## Rattus norvegicus AABR07021955.1 (Delta(14)-sterol reductase LBR)

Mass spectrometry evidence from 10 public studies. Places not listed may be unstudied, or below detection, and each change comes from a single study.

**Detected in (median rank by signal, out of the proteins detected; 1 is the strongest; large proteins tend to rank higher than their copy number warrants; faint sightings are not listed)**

• R28 cells	#220 of 4200 (1 study)
• RCS cells	#820 of 3400 (1 study)
• biotube graft	#680 of 1600 (1 study)
• thymus	#1300 of 3800 (1 study)
• INS-1 cells	#1600 of 5000 (1 study)
• INS-1E cells	#1600 of 2500 (1 study)
• cultured neuronal cells	#2600 of 6300 (1 study)
• neurointermediate lobe of pituitary	#3400 of 7400 (2 studies)
• hippocampus	#3300 of 5600 (1 study)